## Temperature effect on vitamins and aromatic metabolites in the Antarctic sea-ice diatom Nitzschia lecointei at salinity 40

Axenic cultures of the Antarctic sea-ice diatom Nitzschia lecointei were grown at salinity 40 at either 4 °C or -1 °C and harvested in exponential phase. They were analysed for a targeted panel of vitamins, cofactors and aromatic metabolites. One of these is methylthioadenosine, which is formed from S-adenosylmethionine during polyamine synthesis and then recycled to methionine.

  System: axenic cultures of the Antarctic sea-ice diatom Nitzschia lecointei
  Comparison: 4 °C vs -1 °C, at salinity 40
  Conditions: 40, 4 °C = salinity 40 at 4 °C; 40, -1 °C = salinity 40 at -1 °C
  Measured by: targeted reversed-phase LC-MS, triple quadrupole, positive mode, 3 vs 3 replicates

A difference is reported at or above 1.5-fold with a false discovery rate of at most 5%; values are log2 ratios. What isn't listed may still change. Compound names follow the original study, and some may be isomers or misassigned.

Of 17 compounds compared, 1 was higher and none lower in “40, 4 °C” than in “40, -1 °C”.

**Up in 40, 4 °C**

| molecule | log2 fold change |
| --- | --- |
| Methylthioadenosine | +1.5 |

Methylthioadenosine is higher at 4 °C than at -1 °C. It shows the same direction at the lower salinity.